## Homo sapiens FAM124B (Protein FAM124B)

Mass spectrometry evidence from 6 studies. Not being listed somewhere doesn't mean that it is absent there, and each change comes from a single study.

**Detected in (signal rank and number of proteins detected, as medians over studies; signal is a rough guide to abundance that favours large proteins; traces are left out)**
• cardiac endothelial cells; #4200 of 8400 (1 study)
• brain microvascular endothelial cells; #3600 of 5300 (1 study)
• blood outgrowth endothelial cells; #4500 of 8300 (1 study)
• HUVEC; #4500 of 8500 (1 study)
• kidney endothelial cells; #4600 of 8500 (1 study)
• brain endothelial cells; #4600 of 8500 (1 study)
• lung endothelial cells; #4700 of 8500 (1 study)
• endothelial colony forming cells; #4900 of 8300 (1 study)
• aortic endothelial cells; #5100 of 8600 (1 study)
• liver endothelial cells; #5500 of 8400 (1 study)
• HCT116 cells; #5700 of 8300 (1 study)

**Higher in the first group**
• iPSC-derived endothelial cells (day 21) vs undifferentiated iPSCs, in human iPSC-derived endothelial cells vs human induced pluripotent stem cells: quantified only in iEC (n=3)
• miR-143 mimic vs scrambled control miRNA, in primary human retinal endothelial cells: 1.9× (n=4)

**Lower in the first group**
• auxin-induced UPF1 depletion (24 h) vs DMSO, in human HCT116 cells with auxin-inducible degron-tagged UPF1: 1.6× (n=4)